pho-11, Putative acid phosphatase 11, Caenorhabditis elegans [Q09451]

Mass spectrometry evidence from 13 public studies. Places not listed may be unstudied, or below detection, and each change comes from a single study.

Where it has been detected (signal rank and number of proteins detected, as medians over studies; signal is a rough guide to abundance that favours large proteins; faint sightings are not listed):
intestine: no. 1200 of 2100 (1 study)
whole organism: no. 2400 of 5100 (3 studies, 1200 to 2600)
whole body: no. 2700 of 5100 (3 studies, 1800 to 2800)
larva: no. 2200 of 3300 (1 study)
L4 larva: no. 3000 of 6000 (1 study)
whole animal: no. 2500 of 3600 (2 studies, 1500 to 3500)
young adult: no. 3200 of 4900 (1 study)

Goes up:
L3 larvae (exiting dauer) vs dauer larvae [whole daf-2(e1370) mutant Caenorhabditis elegans larvae]: quantified only in L3 larva (n=3)

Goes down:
day 5 vs day 1 of adulthood, wild type [whole adult C. elegans worms]: 1.6-fold (n=4)
tif-1A RNAi vs control RNAi at adult day 12 [whole adult Caenorhabditis elegans worms fed E. coli HT115]: 3.1-fold (n=5)